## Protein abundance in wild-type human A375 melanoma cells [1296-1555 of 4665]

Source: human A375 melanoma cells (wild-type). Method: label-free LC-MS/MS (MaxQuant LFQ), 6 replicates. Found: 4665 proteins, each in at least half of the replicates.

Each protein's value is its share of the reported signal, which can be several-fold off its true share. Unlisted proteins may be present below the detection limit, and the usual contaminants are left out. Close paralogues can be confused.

| Gene | Protein | Abundance (%) |
| --- | --- | --- |
| RBM12 | RNA-binding protein 12 | 0.012 |
| ARMC9 | LisH domain-containing protein ARMC9 | 0.012 |
| NDUFS2 | NADH dehydrogenase [ubiquinone] iron-sulfur protein 2, mitochondrial | 0.012 |
| SGTA | Small glutamine-rich tetratricopeptide repeat-containing protein alpha | 0.012 |
| VAV2 | Guanine nucleotide exchange factor VAV2 | 0.012 |
| KLC1 | Kinesin light chain 1 | 0.012 |
| XAB2 | Pre-mRNA-splicing factor SYF1 | 0.012 |
| NCLN | BOS complex subunit NCLN | 0.012 |
| KIF11 | Kinesin-like protein KIF11 | 0.012 |
| LAMB1 | Laminin subunit beta-1 | 0.012 |
| CAMK2D | Calcium/calmodulin-dependent protein kinase type II subunit delta | 0.012 |
| VPS4B | Vacuolar protein sorting-associated protein 4B | 0.012 |
| NDUFS4 | NADH dehydrogenase [ubiquinone] iron-sulfur protein 4, mitochondrial | 0.012 |
| DUSP12 | Dual specificity protein phosphatase 12 | 0.012 |
| HIBADH | 3-hydroxyisobutyrate dehydrogenase, mitochondrial | 0.012 |
| COPZ1 | Coatomer subunit zeta-1 | 0.012 |
| MTDH | Protein LYRIC | 0.011 |
| ERP44 | Endoplasmic reticulum resident protein 44 | 0.011 |
| ALDH1B1 | Aldehyde dehydrogenase X, mitochondrial | 0.011 |
| GCSH | Glycine cleavage system H protein, mitochondrial | 0.011 |
| SEC11A | Signal peptidase complex catalytic subunit SEC11A | 0.011 |
| BAZ1B | Tyrosine-protein kinase BAZ1B | 0.011 |
| PPP1R7 | Protein phosphatase 1 regulatory subunit 7 | 0.011 |
| STK24 | Serine/threonine-protein kinase 24 | 0.011 |
| MRPL12 | Large ribosomal subunit protein bL12m | 0.011 |
| SYPL1 | Synaptophysin-like protein 1 | 0.011 |
| ABCF2 | ATP-binding cassette sub-family F member 2 | 0.011 |
| SCYL2 | SCY1-like protein 2 | 0.011 |
| MARCKS | Myristoylated alanine-rich C-kinase substrate | 0.011 |
| PRKAR2A | cAMP-dependent protein kinase type II-alpha regulatory subunit | 0.011 |
| PGAM5 | Serine/threonine-protein phosphatase PGAM5, mitochondrial | 0.011 |
| EXOC1 | Exocyst complex component 1 | 0.011 |
| DERL1 | Derlin-1 | 0.011 |
| PPIL1 | Peptidyl-prolyl cis-trans isomerase-like 1 | 0.011 |
| PTPN12 | Tyrosine-protein phosphatase non-receptor type 12 | 0.011 |
| NPLOC4 | Nuclear protein localization protein 4 homolog | 0.011 |
| EIF5 | Eukaryotic translation initiation factor 5 | 0.011 |
| SEC31A | Protein transport protein Sec31A | 0.011 |
| ADGRE5 | Adhesion G protein-coupled receptor E5 | 0.011 |
| CIAPIN1 | Anamorsin | 0.011 |
| HCFC1 | Host cell factor 1 | 0.011 |
| RPS29 | Small ribosomal subunit protein uS14 | 0.011 |
| DDX27 | Probable ATP-dependent RNA helicase DDX27 | 0.011 |
| DNPH1 | 5-hydroxymethyl-dUMP N-hydrolase | 0.011 |
| PRIM1 | DNA primase small subunit | 0.011 |
| PNN | Pinin | 0.011 |
| ITGA3 | Integrin alpha-3 | 0.011 |
| NOMO1 | BOS complex subunit NOMO1 | 0.011 |
| XRN2 | 5'-3' exoribonuclease 2 | 0.011 |
| VPS29 | Vacuolar protein sorting-associated protein 29 | 0.011 |
| NUDCD1 | NudC domain-containing protein 1 | 0.011 |
| LACTB2 | Endoribonuclease LACTB2 | 0.011 |
| WTAP | Pre-mRNA-splicing regulator WTAP | 0.011 |
| TMEM14C | Transmembrane protein 14C | 0.011 |
| TBCE | Tubulin-specific chaperone E | 0.011 |
| TPD52 | Tumor protein D52 | 0.011 |
| PDLIM5 | PDZ and LIM domain protein 5 | 0.011 |
| NDUFV2 | NADH dehydrogenase [ubiquinone] flavoprotein 2, mitochondrial | 0.011 |
| PPP1CA | Serine/threonine-protein phosphatase PP1-alpha catalytic subunit | 0.011 |
| UTP15 | U3 small nucleolar RNA-associated protein 15 homolog | 0.011 |
| HSPBP1 | Hsp70-binding protein 1 | 0.011 |
| RFC5 | Replication factor C subunit 5 | 0.011 |
| RAB8A | Ras-related protein Rab-8A | 0.011 |
| PSPH | Phosphoserine phosphatase | 0.011 |
| FKBP2 | Peptidyl-prolyl cis-trans isomerase FKBP2 | 0.011 |
| SAR1B | Small COPII coat GTPase SAR1B | 0.011 |
| EDC4 | Enhancer of mRNA-decapping protein 4 | 0.011 |
| NDUFV1 | NADH dehydrogenase [ubiquinone] flavoprotein 1, mitochondrial | 0.011 |
| PLRG1 | Pleiotropic regulator 1 | 0.011 |
| PPME1 | Protein phosphatase methylesterase 1 | 0.011 |
| AASDHPPT | L-aminoadipate-semialdehyde dehydrogenase-phosphopantetheinyl transferase | 0.011 |
| PPIF | Peptidyl-prolyl cis-trans isomerase F, mitochondrial | 0.011 |
| PNPT1 | Polyribonucleotide nucleotidyltransferase 1, mitochondrial | 0.011 |
| TPM2 | Tropomyosin beta chain | 0.011 |
| DLAT | Dihydrolipoyllysine-residue acetyltransferase component of pyruvate dehydrogenase complex, mitochondrial | 0.011 |
| PPID | Peptidyl-prolyl cis-trans isomerase D | 0.011 |
| SPAG9 | C-Jun-amino-terminal kinase-interacting protein 4 | 0.011 |
| SMC2 | Structural maintenance of chromosomes protein 2 | 0.011 |
| YKT6 | Synaptobrevin homolog YKT6 | 0.011 |
| PXN | Paxillin | 0.011 |
| NAE1 | NEDD8-activating enzyme E1 regulatory subunit | 0.011 |
| DNAAF5 | Dynein axonemal assembly factor 5 | 0.011 |
| RNPS1 | RNA-binding protein with serine-rich domain 1 | 0.011 |
| RAB13 | Ras-related protein Rab-13 | 0.011 |
| NIFK | MKI67 FHA domain-interacting nucleolar phosphoprotein | 0.011 |
| STK4 | Serine/threonine-protein kinase 4 | 0.011 |
| RANGAP1 | Ran GTPase-activating protein 1 | 0.011 |
| GRWD1 | Glutamate-rich WD repeat-containing protein 1 | 0.011 |
| NIF3L1 | NIF3-like protein 1 | 0.011 |
| SLTM | SAFB-like transcription modulator | 0.011 |
| FAF2 | FAS-associated factor 2 | 0.011 |
| SCFD1 | Sec1 family domain-containing protein 1 | 0.011 |
| TRIP12 | E3 ubiquitin-protein ligase TRIP12 | 0.011 |
| MOV10 | Helicase MOV-10 | 0.011 |
| RPL36AL | Ribosomal protein eL42-like | 0.011 |
| ARMT1 | Damage-control phosphatase ARMT1 | 0.011 |
| RHEB | GTP-binding protein Rheb | 0.011 |
| TSR1 | Pre-rRNA-processing protein TSR1 homolog | 0.011 |
| DPP3 | Dipeptidyl peptidase 3 | 0.011 |
| SCP2 | Sterol carrier protein 2 | 0.011 |
| SPCS3 | Signal peptidase complex subunit 3 | 0.011 |
| RBM4 | RNA-binding protein 4 | 0.011 |
| IGF2BP2 | Insulin-like growth factor 2 mRNA-binding protein 2 | 0.011 |
| SQSTM1 | Sequestosome-1 | 0.011 |
| ATXN2L | Ataxin-2-like protein | 0.011 |
| PTPA | Serine/threonine-protein phosphatase 2A activator | 0.011 |
| CBX1 | Chromobox protein homolog 1 | 0.011 |
| DPYSL3 | Dihydropyrimidinase-related protein 3 | 0.011 |
| LBR | Delta(14)-sterol reductase LBR | 0.01 |
| BAG6 | Large proline-rich protein BAG6 | 0.01 |
| FAM98A | Protein FAM98A | 0.01 |
| SEH1L | Nucleoporin SEH1 | 0.01 |
| ALDH2 | Aldehyde dehydrogenase, mitochondrial | 0.01 |
| GAPVD1 | GTPase-activating protein and VPS9 domain-containing protein 1 | 0.01 |
| SLC25A4 | ADP/ATP translocase 1 | 0.01 |
| CTBP1 | C-terminal-binding protein 1 | 0.01 |
| PPP6C | Serine/threonine-protein phosphatase 6 catalytic subunit | 0.01 |
| UCK2 | Uridine-cytidine kinase 2 | 0.01 |
| PYCR1 | Pyrroline-5-carboxylate reductase 1, mitochondrial | 0.01 |
| LAMTOR1 | Ragulator complex protein LAMTOR1 | 0.01 |
| NUCB1 | Nucleobindin-1 | 0.01 |
| SRP54 | Signal recognition particle subunit SRP54 | 0.01 |
| CAPS | Calcyphosin | 0.01 |
| FLOT1 | Flotillin-1 | 0.01 |
| TACO1 | Translational activator of cytochrome c oxidase 1 | 0.01 |
| U2SURP | U2 snRNP-associated SURP motif-containing protein | 0.01 |
| TTLL12 | Tubulin--tyrosine ligase-like protein 12 | 0.01 |
| CFL2 | Cofilin-2 | 0.01 |
| GPN1 | GPN-loop GTPase 1 | 0.01 |
| GFM1 | Elongation factor G, mitochondrial | 0.01 |
| GPS1 | COP9 signalosome complex subunit 1 | 0.01 |
| ERH | Enhancer of rudimentary homolog | 0.01 |
| ME2 | NAD-dependent malic enzyme, mitochondrial | 0.01 |
| MGST1 | Microsomal glutathione S-transferase 1 | 0.01 |
| SEC63 | Translocation protein SEC63 homolog | 0.01 |
| AP2A1 | AP-2 complex subunit alpha-1 | 0.01 |
| DSP | Desmoplakin | 0.01 |
| NOL11 | Nucleolar protein 11 | 0.01 |
| AP3D1 | AP-3 complex subunit delta-1 | 0.01 |
| AK1 | Adenylate kinase isoenzyme 1 | 0.01 |
| SKIC8 | Superkiller complex protein 8 | 0.01 |
| NSF | Vesicle-fusing ATPase | 0.01 |
| NUP62 | Nuclear pore glycoprotein p62 | 0.01 |
| POLR2A | DNA-directed RNA polymerase II subunit RPB1 | 0.01 |
| NCKAP1 | Nck-associated protein 1 | 0.01 |
| PICALM | Phosphatidylinositol-binding clathrin assembly protein | 0.01 |
| ALG13 | UDP-N-acetylglucosamine transferase subunit ALG13 | 0.01 |
| PRPSAP2 | Phosphoribosyl pyrophosphate synthase-associated protein 2 | 0.01 |
| BCAT1 | Branched-chain-amino-acid aminotransferase, cytosolic | 0.01 |
| SMC3 | Structural maintenance of chromosomes protein 3 | 0.01 |
| NSA2 | Ribosome biogenesis protein NSA2 homolog | 0.01 |
| NIPSNAP1 | Protein NipSnap homolog 1 | 0.01 |
| IFT25 | Intraflagellar transport protein 25 homolog | 0.01 |
| PUM3 | Pumilio homolog 3 | 0.01 |
| AK4 | Adenylate kinase 4, mitochondrial | 0.01 |
| GTF2F2 | General transcription factor IIF subunit 2 | 0.01 |
| ARPC5 | Actin-related protein 2/3 complex subunit 5 | 0.01 |
| MGST3 | Glutathione S-transferase 3, mitochondrial | 0.01 |
| RNF2 | E3 ubiquitin-protein ligase RING2 | 0.01 |
| EXOSC7 | Exosome complex component RRP42 | 0.01 |
| WDR3 | WD repeat-containing protein 3 | 0.01 |
| C11orf98 | Uncharacterized protein C11orf98 | 0.0099 |
| PDS5B | Sister chromatid cohesion protein PDS5 homolog B | 0.0099 |
| RHOC | Rho-related GTP-binding protein RhoC | 0.0099 |
| VAPA | Vesicle-associated membrane protein-associated protein A | 0.0099 |
| NDUFA9 | NADH dehydrogenase [ubiquinone] 1 alpha subcomplex subunit 9, mitochondrial | 0.0099 |
| RTCA | RNA 3'-terminal phosphate cyclase | 0.0099 |
| RAB3GAP2 | Rab3 GTPase-activating protein non-catalytic subunit | 0.0099 |
| EIF4G2 | Eukaryotic translation initiation factor 4 gamma 2 | 0.0099 |
| PPP1R8 | Nuclear inhibitor of protein phosphatase 1 | 0.0099 |
| USP10 | Ubiquitin carboxyl-terminal hydrolase 10 | 0.0099 |
| TOR1AIP1 | Torsin-1A-interacting protein 1 | 0.0099 |
| ANXA7 | Annexin A7 | 0.0099 |
| PPT1 | Palmitoyl-protein thioesterase 1 | 0.0099 |
| VASP | Vasodilator-stimulated phosphoprotein | 0.0099 |
| ASPH | Aspartyl/asparaginyl beta-hydroxylase | 0.0099 |
| PPP3CA | Protein phosphatase 3 catalytic subunit alpha | 0.0098 |
| SMARCA4 | SWI/SNF-related matrix-associated actin-dependent regulator of chromatin subfamily A member 4 | 0.0098 |
| TFAM | Transcription factor A, mitochondrial | 0.0098 |
| NCAPH | Condensin complex subunit 2 | 0.0098 |
| ACY1 | Aminoacylase-1 | 0.0098 |
| RAB5A | Ras-related protein Rab-5A | 0.0098 |
| HMGA2 | High mobility group protein HMGI-C | 0.0098 |
| RFC2 | Replication factor C subunit 2 | 0.0098 |
| CSNK1A1/CSNK1A1L | Casein kinase I isoform alpha | 0.0098 |
| STX7 | Syntaxin-7 | 0.0098 |
| CARS2 | Probable cysteine--tRNA ligase, mitochondrial | 0.0098 |
| SYNE2 | Nesprin-2 | 0.0098 |
| PPFIBP1 | Liprin-beta-1 | 0.0098 |
| MICOS13 | MICOS complex subunit MIC13 | 0.0097 |
| CSTF1 | Cleavage stimulation factor subunit 1 | 0.0097 |
| SFXN3 | Sideroflexin-3 | 0.0097 |
| WDR18 | WD repeat-containing protein 18 | 0.0096 |
| DDX54 | ATP-dependent RNA helicase DDX54 | 0.0096 |
| CLUH | Clustered mitochondria protein homolog | 0.0096 |
| CCDC47 | PAT complex subunit CCDC47 | 0.0096 |
| EXOSC2 | Exosome complex component RRP4 | 0.0096 |
| PRPF31 | U4/U6 small nuclear ribonucleoprotein Prp31 | 0.0096 |
| GGT7 | Glutathione hydrolase 7 | 0.0096 |
| SMC4 | Structural maintenance of chromosomes protein 4 | 0.0096 |
| STAU1 | Double-stranded RNA-binding protein Staufen homolog 1 | 0.0096 |
| CIRBP | Cold-inducible RNA-binding protein | 0.0096 |
| PRPF40A | Pre-mRNA-processing factor 40 homolog A | 0.0096 |
| SEC23A | Protein transport protein Sec23A | 0.0096 |
| ATP5PD | ATP synthase peripheral stalk subunit d, mitochondrial | 0.0096 |
| TUBG1/TUBG2 | Tubulin gamma-1 chain | 0.0096 |
| MRPL45 | Large ribosomal subunit protein mL45 | 0.0096 |
| LAMC1 | Laminin subunit gamma-1 | 0.0096 |
| ALDH3A2 | Aldehyde dehydrogenase family 3 member A2 | 0.0096 |
| VPS26A | Vacuolar protein sorting-associated protein 26A | 0.0096 |
| CRTAP | Cartilage-associated protein | 0.0096 |
| PRPF3 | U4/U6 small nuclear ribonucleoprotein Prp3 | 0.0096 |
| USP39 | Ubiquitin carboxyl-terminal hydrolase 39 | 0.0096 |
| ILKAP | Integrin-linked kinase-associated serine/threonine phosphatase 2C | 0.0095 |
| TBL3 | Transducin beta-like protein 3 | 0.0095 |
| SLC29A1 | Equilibrative nucleoside transporter 1 | 0.0095 |
| SMARCA5 | SWI/SNF-related matrix-associated actin-dependent regulator of chromatin subfamily A member 5 | 0.0095 |
| PLCG1 | 1-phosphatidylinositol 4,5-bisphosphate phosphodiesterase gamma-1 | 0.0095 |
| UBR4 | E3 ubiquitin-protein ligase UBR4 | 0.0095 |
| MLKL | Mixed lineage kinase domain-like protein | 0.0095 |
| CSNK2A2 | Casein kinase II subunit alpha' | 0.0094 |
| PRPF6 | Pre-mRNA-processing factor 6 | 0.0094 |
| ATAD3B | ATPase family AAA domain-containing protein 3B | 0.0094 |
| CCAR1 | Cell division cycle and apoptosis regulator protein 1 | 0.0094 |
| MRPS30 | Large ribosomal subunit protein mL65 | 0.0094 |
| NDUFA4 | Cytochrome c oxidase subunit NDUFA4 | 0.0094 |
| COLGALT1 | Procollagen galactosyltransferase 1 | 0.0094 |
| HSDL2 | Hydroxysteroid dehydrogenase-like protein 2 | 0.0094 |
| SNX27 | Sorting nexin-27 | 0.0094 |
| UBA6 | Ubiquitin-like modifier-activating enzyme 6 | 0.0094 |
| NDUFB10 | NADH dehydrogenase [ubiquinone] 1 beta subcomplex subunit 10 | 0.0094 |
| MRPL2 | Large ribosomal subunit protein uL2m | 0.0093 |
| YBX3 | Y-box-binding protein 3 | 0.0093 |
| ZRANB2 | Zinc finger Ran-binding domain-containing protein 2 | 0.0093 |
| SPTLC1 | Serine palmitoyltransferase 1 | 0.0093 |
| SNX3 | Sorting nexin-3 | 0.0093 |
| HMGN1 | Non-histone chromosomal protein HMG-14 | 0.0093 |
| CPS1 | Carbamoyl-phosphate synthase [ammonia], mitochondrial | 0.0093 |
| DIABLO | Diablo IAP-binding mitochondrial protein | 0.0093 |
| TMEM205 | Transmembrane protein 205 | 0.0093 |
| TEX10 | Testis-expressed protein 10 | 0.0093 |
| WDR75 | WD repeat-containing protein 75 | 0.0093 |
| SMNDC1 | Survival of motor neuron-related-splicing factor 30 | 0.0093 |
| AKAP9 | A-kinase anchor protein 9 | 0.0093 |
| SUCLG2 | Succinate--CoA ligase [GDP-forming] subunit beta, mitochondrial | 0.0093 |
| BAG2 | BAG family molecular chaperone regulator 2 | 0.0093 |
| PPA2 | Inorganic pyrophosphatase 2, mitochondrial | 0.0093 |
| ERGIC1 | Endoplasmic reticulum-Golgi intermediate compartment protein 1 | 0.0093 |
| EHD2 | EH domain-containing protein 2 | 0.0093 |
| CDK2 | Cyclin-dependent kinase 2 | 0.0093 |
| SCARB2 | Lysosome membrane protein 2 | 0.0092 |
| TPP2 | Tripeptidyl-peptidase 2 | 0.0092 |
| SAP18 | Histone deacetylase complex subunit SAP18 | 0.0092 |
| NTMT1 | N-terminal Xaa-Pro-Lys N-methyltransferase 1 | 0.0092 |
| ENAH | Protein enabled homolog | 0.0092 |
| ATP6V1E1 | V-type proton ATPase subunit E 1 | 0.0092 |
| OSBP | Oxysterol-binding protein 1 | 0.0092 |
| P4HA1 | Prolyl 4-hydroxylase subunit alpha-1 | 0.0092 |
| SPR | Sepiapterin reductase | 0.0092 |
| ECPAS | Proteasome adapter and scaffold protein ECM29 | 0.0092 |